**LOC100216970 – 60S ribosomal protein L12-3, Zea mays**

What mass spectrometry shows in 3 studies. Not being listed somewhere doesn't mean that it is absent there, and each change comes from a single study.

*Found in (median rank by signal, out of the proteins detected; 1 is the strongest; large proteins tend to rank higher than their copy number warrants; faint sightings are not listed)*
- callus — #630 of 1400 (1 study)
- root — #1300 of 3200 (2 studies, 250 to 2300)
- embryo — #1100 of 1700 (1 study)

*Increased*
- callus induced from immature embryo (one month) vs immature embryo, in callus induced in culture from immature zygotic embryos of maize Tuxpeño VS-535 vs immature zygotic embryos of maize Tuxpeño VS-535: 1.5× (n=3)
- callus induced from mature embryo (one month) vs mature embryo, in callus induced in culture from mature zygotic embryos of maize Tuxpeño VS-535 vs mature zygotic embryos of maize Tuxpeño VS-535: 1.8× (n=3)